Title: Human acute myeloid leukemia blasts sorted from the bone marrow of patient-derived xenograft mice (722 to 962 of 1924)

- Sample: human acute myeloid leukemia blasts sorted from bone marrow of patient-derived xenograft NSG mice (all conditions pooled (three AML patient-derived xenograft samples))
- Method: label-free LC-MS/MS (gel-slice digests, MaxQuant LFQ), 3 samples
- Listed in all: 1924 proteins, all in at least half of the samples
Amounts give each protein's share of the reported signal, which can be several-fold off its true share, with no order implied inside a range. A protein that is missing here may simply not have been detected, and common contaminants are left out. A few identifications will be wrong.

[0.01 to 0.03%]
- Alanine--tRNA ligase, cytoplasmic (AARS1)
- ATP-binding cassette sub-family E member 1 (Abce1)
- Acyl-coenzyme A thioesterase 13 (ACOT13)
- Actin-like protein 6A (Actl6a)
- Alpha-centractin (Actr1a)
- Proteasomal ubiquitin receptor ADRM1 (ADRM1)
- Adenylosuccinate lyase (ADSL)
- S-adenosylhomocysteine hydrolase-like protein 1 (Ahcyl1/Ahcyl2)
- Allograft inflammatory factor 1 (AIF1)
- Aldehyde dehydrogenase family 16 member A1 (ALDH16A1)
- 4-trimethylaminobutyraldehyde dehydrogenase (ALDH9A1)
- Amyloid beta A4 precursor protein-binding family B member 1-interacting protein (APBB1IP)
- Apoptosis inhibitor 5 (API5)
- Apolipoprotein B receptor (APOBR)
- Coatomer subunit delta (Arcn1)
- Rho GTPase-activating protein 45 (ARHGAP45)
- Ubiquitin-like-conjugating enzyme ATG3 (ATG3)
- Atlastin-3 (ATL3)
- Sodium/potassium-transporting ATPase subunit alpha-1 (ATP1A1)
- Sodium/potassium-transporting ATPase subunit beta-3 (ATP1B3)
- Sarcoplasmic/endoplasmic reticulum calcium ATPase 3 (ATP2A3)
- ATP synthase F(0) complex subunit k, mitochondrial (ATP5MK)
- V-type proton ATPase subunit G 1 (ATP6V1G1)
- Barrier-to-autointegration factor (BANF1)
- Bridging integrator 2 (BIN2)
- Bleomycin hydrolase (BLMH)
- BRI3-binding protein (BRI3BP)
- F-actin-capping protein subunit alpha-2 (CAPZA2)
- Carbonyl reductase [NADPH] 1 (CBR1)
- CD180 antigen (CD180)
- CD63 antigen (CD63)
- Cyclin-dependent kinase 6 (CDK6)
- Complement factor D (CFD)
- Chromodomain-helicase-DNA-binding protein 4 (CHD4)
- Cytochrome c oxidase assembly factor 3 homolog, mitochondrial (COA3)
- Coronin-1C (CORO1C)
- Coronin-7 (CORO7)
- Cytochrome c oxidase subunit 5A, mitochondrial (COX5A)
- Copine-1 (CPNE1)
- Copine-3 (CPNE3)
- Serine/threonine-protein phosphatase CPPED1 (CPPED1)
- Cleavage and polyadenylation specificity factor subunit 6 (Cpsf6)
- Carnitine O-palmitoyltransferase 1, liver isoform (CPT1A)
- Probable serine carboxypeptidase CPVL (CPVL)
- C-terminal-binding protein 1 (CTBP1)
- Lysosomal protective protein (CTSA)
- Protein CutA (CUTA)
- Drebrin-like protein (DBNL)
- m7GpppX diphosphatase (DCPS)
- Dynactin subunit 1 (DCTN1)
- Probable ATP-dependent RNA helicase DDX5 (DDX5)
- Probable ATP-dependent RNA helicase DDX6 (DDX6)
- Protein DEK (DEK)
- Dehydrogenase/reductase SDR family member 7 (DHRS7)
- Diablo IAP-binding mitochondrial protein (DIABLO)
- Protein diaphanous homolog 1 (DIAPH1)
- DNA (cytosine-5)-methyltransferase 1 (DNMT1)
- Dual specificity protein phosphatase 3 (DUSP3)
- Cytoplasmic dynein 1 heavy chain 1 (DYNC1H1)
- 3-beta-hydroxysteroid-Delta(8),Delta(7)-isomerase (EBP)
- Eukaryotic translation elongation factor 1 epsilon-1 (EEF1E1)
- Eukaryotic translation initiation factor 1A, X-chromosomal (Eif1ax/Eif1a)
- Eukaryotic translation initiation factor 2 subunit 1 (EIF2S1)
- Eukaryotic translation initiation factor 2 subunit 2 (EIF2S2)
- Eukaryotic translation initiation factor 2 subunit 3 (EIF2S3/EIF2S3B)
- Eukaryotic translation initiation factor 3 subunit C (EIF3C)
- Eukaryotic translation initiation factor 3 subunit D (EIF3D)
- Eukaryotic translation initiation factor 3 subunit F (EIF3F)
- Eukaryotic translation initiation factor 3 subunit L (EIF3L)
- Eukaryotic initiation factor 4A-II (EIF4A2)
- Eukaryotic initiation factor 4A-III (EIF4A3)
- Eukaryotic translation initiation factor 4E (EIF4E)
- Eukaryotic translation initiation factor 4 gamma 1 (EIF4G1)
- Eukaryotic translation initiation factor 6 (EIF6)
- Engulfment and cell motility protein 1 (ELMO1)
- Endoplasmic reticulum resident protein 44 (ERP44)
- Protein EVI2B (EVI2B)
- RNA-binding protein EWS (Ewsr1)
- Protein FAM162A (FAM162A)
- Flap endonuclease 1 (FEN1)
- Peptidyl-prolyl cis-trans isomerase FKBP3 (FKBP3)
- Peptidyl-prolyl cis-trans isomerase FKBP5 (FKBP5)
- Filamin-B (FLNB)
- Ras GTPase-activating protein-binding protein 2 (G3BP2)
- Lysosomal alpha-glucosidase (GAA)
- Growth hormone-inducible transmembrane protein (GHITM)
- Beta-galactosidase (GLB1)
- Lactoylglutathione lyase (GLO1)
- GMP synthase [glutamine-hydrolyzing] (GMPS)
- Guanine nucleotide-binding protein G(I)/G(S)/G(O) subunit gamma-5 (GNG5/GNG5B)
- Beta-adrenergic receptor kinase 1 (Grk2)
- Beta-glucuronidase (GUSB)
- Histidine--tRNA ligase, cytoplasmic (HARS1)
- Hematopoietic lineage cell-specific protein (HCLS1)
- Histone deacetylase 1 (HDAC1)
- Adenosine 5'-monophosphoramidase HINT2 (HINT2)
- Hexokinase-1 (HK1)
- Heterogeneous nuclear ribonucleoprotein D-like (Hnrnpdl)
- Heterogeneous nuclear ribonucleoprotein H3 (HNRNPH3)
- Heterogeneous nuclear ribonucleoprotein U-like protein 1 (HNRNPUL1)
- Heterochromatin protein 1-binding protein 3 (HP1BP3)
- Estradiol 17-beta-dehydrogenase 11 (HSD17B11)
- Very-long-chain 3-oxoacyl-CoA reductase (HSD17B12)
- Heat shock protein 105 kDa (HSPH1)
- Isoleucine--tRNA ligase, mitochondrial (IARS2)
- Intercellular adhesion molecule 3 (ICAM3)
- Isocitrate dehydrogenase [NAD] subunit alpha, mitochondrial (Idh3a)
- Insulin-like growth factor 2 mRNA-binding protein 2 (IGF2BP2)
- Cation-independent mannose-6-phosphate receptor (IGF2R)
- MICOS complex subunit MIC60 (IMMT)
- Importin-5 (IPO5)
- Ras GTPase-activating-like protein IQGAP2 (IQGAP2)
- Isochorismatase domain-containing protein 2 (ISOC2)
- Integrin alpha-X (ITGAX)
- Junction plakoglobin (Jup)
- Lysine--tRNA ligase (KARS1)
- Voltage-gated potassium channel subunit beta-2 (KCNAB2)
- Ragulator complex protein LAMTOR4 (Lamtor4)
- Galectin-3 (LGALS3)
- Vesicular integral-membrane protein VIP36 (LMAN2)
- Prelamin-A/C (LMNA)
- Lon protease homolog, mitochondrial (LONP1)
- Leucine-rich PPR motif-containing protein, mitochondrial (LRPPRC)
- Leucine-rich repeat flightless-interacting protein 1 (LRRFIP1)
- U6 snRNA-associated Sm-like protein LSm2 (LSM2)
- Latexin (LXN)
- Mitogen-activated protein kinase 14 (MAPK14)
- Methionine adenosyltransferase 2 subunit beta (MAT2B)
- DNA replication licensing factor MCM4 (MCM4)
- LRP chaperone MESD (MESD)
- Mannosyl-oligosaccharide glucosidase (MOGS)
- Mannose-P-dolichol utilization defect 1 protein (MPDU1)
- S-methyl-5'-thioadenosine phosphorylase (MTAP)
- Protein LYRIC (MTDH)
- Unconventional myosin-If (MYO1F)
- Myoferlin (MYOF)
- N-acetylneuraminate-9-phosphate synthase (NANS)
- Alpha-soluble NSF attachment protein (NAPA)
- Nicotinate phosphoribosyltransferase (NAPRT)
- Protein NDRG1 (NDRG1)
- NADH dehydrogenase [ubiquinone] 1 alpha subcomplex subunit 10, mitochondrial (NDUFA10)
- NADH-ubiquinone oxidoreductase 75 kDa subunit, mitochondrial (NDUFS1)
- Na(+)/H(+) exchange regulatory cofactor NHE-RF1 (NHERF1)
- BOS complex subunit NOMO2 (NOMO2/NOMO3)
- Oxidized purine nucleoside triphosphate hydrolase (NUDT1)
- Obg-like ATPase 1 (OLA1)
- Osteoclast-stimulating factor 1 (OSTF1)
- Platelet-activating factor acetylhydrolase IB subunit beta (PAFAH1B1)
- Platelet-activating factor acetylhydrolase IB subunit alpha1 (PAFAH1B3)
- Protein-L-isoaspartate(D-aspartate) O-methyltransferase (PCMT1)
- Programmed cell death protein 10 (PDCD10)
- Programmed cell death 6-interacting protein (PDCD6IP)
- Pyruvate dehydrogenase E1 component subunit beta, mitochondrial (PDHB)
- PDZ and LIM domain protein 1 (PDLIM1)
- Presequence protease, mitochondrial (PITRM1)
- Serine/threonine-protein phosphatase 2A catalytic subunit alpha isoform (PPP2CA/PPP2CB)
- Palmitoyl-protein thioesterase 1 (PPT1)
- Prolyl endopeptidase (PREP)
- cAMP-dependent protein kinase type II-alpha regulatory subunit (PRKAR2A)
- DNA-dependent protein kinase catalytic subunit (PRKDC)
- Protein arginine N-methyltransferase 5 (PRMT5)
- Pre-mRNA-processing factor 19 (PRPF19)
- Pre-mRNA-processing factor 40 homolog A (PRPF40A)
- Pre-mRNA-processing-splicing factor 8 (Prpf8)
- Ribose-phosphate pyrophosphokinase 2 (Prps2)
- Proteasome subunit beta type-7 (PSMB7)
- 26S proteasome regulatory subunit 7 (Psmc2)
- 26S proteasome regulatory subunit 6B (PSMC4)
- 26S proteasome regulatory subunit 10B (Psmc6)
- 26S proteasome non-ATPase regulatory subunit 1 (PSMD1)
- Proteasome activator complex subunit 3 (Psme3)
- Paraspeckle component 1 (PSPC1)
- Serine/threonine-protein phosphatase 2A activator (PTPA)
- Dihydropteridine reductase (QDPR)
- Ras-related protein Rab-21 (RAB21)
- Ras-related C3 botulinum toxin substrate 1 (Rac1)
- UV excision repair protein RAD23 homolog B (RAD23B)
- Protein RER1 (RER1)
- Ribonuclease H2 subunit C (RNASEH2C)
- Ribonuclease T2 (RNASET2)
- Replication protein A 14 kDa subunit (RPA3)
- Large ribosomal subunit protein eL32 (Rpl32)
- Large ribosomal subunit protein eL42 (RPL36A/RPL36AL)
- Small ribosomal subunit protein eS4, Y isoform 1 (RPS4Y1)
- RNA-splicing ligase RtcB homolog (RTCB)
- RuvB-like 2 (RUVBL2)
- Protein SCO1 homolog, mitochondrial (SCO1)
- Sterol carrier protein 2 (SCP2)
- Retinoid-inducible serine carboxypeptidase (SCPEP1)
- Succinate dehydrogenase [ubiquinone] flavoprotein subunit, mitochondrial (SDHA)
- Protein transport protein Sec24C (SEC24C)
- Protein transport protein Sec31A (SEC31A)
- Selenoprotein H (SELENOH)
- Septin-2 (SEPTIN2)
- Splicing factor 3A subunit 1 (SF3A1)
- Splicing factor 3B subunit 1 (Sf3b1)
- Splicing factor 3B subunit 2 (SF3B2)
- SH3 domain-binding protein 1 (SH3BP1/BARGIN)
- SRA stem-loop-interacting RNA-binding protein, mitochondrial (SLIRP)
- Structural maintenance of chromosomes protein 1A (SMC1A)
- U1 small nuclear ribonucleoprotein 70 kDa (SNRNP70)
- Sorting nexin-2 (Snx2)
- Sorting nexin-3 (SNX3)
- Sorbitol dehydrogenase (SORD)
- Signal peptidase complex subunit 2 (SPCS2)
- Signal peptidase complex subunit 3 (Spcs3)
- Sulfide:quinone oxidoreductase, mitochondrial (SQOR)
- Spermidine synthase (SRM)
- Serine/arginine-rich splicing factor 1 (Srsf1)
- Translocon-associated protein subunit alpha (Ssr1)
- Serine/threonine-protein kinase 10 (STK10)
- Succinate--CoA ligase [ADP-forming] subunit beta, mitochondrial (SUCLA2)
- Succinate--CoA ligase [GDP-forming] subunit beta, mitochondrial (SUCLG2)
- FACT complex subunit SPT16 (SUPT16H)
- Surfeit locus protein 4 (Surf4)
- TATA-binding protein-associated factor 2N (TAF15)
- Tapasin (TAPBP)
- TAR DNA-binding protein 43 (TARDBP)
- Testin (TES)
- Transcription factor A, mitochondrial (TFAM)
- Transferrin receptor protein 1 (TFRC)
- Triokinase/FMN cyclase (TKFC)
- Calcium load-activated calcium channel (Tmco1)
- Transmembrane emp24 domain-containing protein 9 (TMED9)
- Transmembrane protein 33 (TMEM33)
- Tumor necrosis factor alpha-induced protein 8 (TNFAIP8)
- Mitochondrial import receptor subunit TOM22 homolog (TOMM22)
- DNA topoisomerase 2-beta (TOP2B)
- Tumor protein D54 (TPD52L2)
- Thiosulfate sulfurtransferase (TST)
- Tubulin--tyrosine ligase-like protein 12 (TTLL12)
- Tubulin alpha-4A chain (Tuba4a)
- Thioredoxin domain-containing protein 12 (TXNDC12)
- Thioredoxin domain-containing protein 17 (TXNDC17)
- Ubiquitin-like modifier-activating enzyme 7 (UBA7)
- UTP--glucose-1-phosphate uridylyltransferase (UGP2)
- Regulator of nonsense transcripts 1 (UPF1)
- Ubiquitin carboxyl-terminal hydrolase 14 (USP14)
- V-set and immunoglobulin domain-containing protein 8 (VSIG8)
- Xaa-Pro aminopeptidase 1 (XPNPEP1)
- Tyrosine--tRNA ligase, cytoplasmic (YARS1)